**Danio rerio arpc5a – Actin-related protein 2/3 complex subunit 5**

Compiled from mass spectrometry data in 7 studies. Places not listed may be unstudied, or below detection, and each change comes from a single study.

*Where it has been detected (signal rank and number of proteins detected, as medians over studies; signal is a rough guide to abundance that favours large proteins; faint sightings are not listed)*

* endothelial cells: rank 340 of 2000 (1 study)
* PAC2 cells: rank 620 of 6400 (1 study)
* larval trunk: rank 1100 of 5700 (1 study)
* gastrointestinal tract: rank 980 of 1700 (1 study)
* atrium: rank 2000 of 5300 (1 study)
* liver: rank 2000 of 5200 (1 study)
* ventricle: rank 2000 of 5000 (1 study)
* sperm: rank 2500 of 4700 (1 study)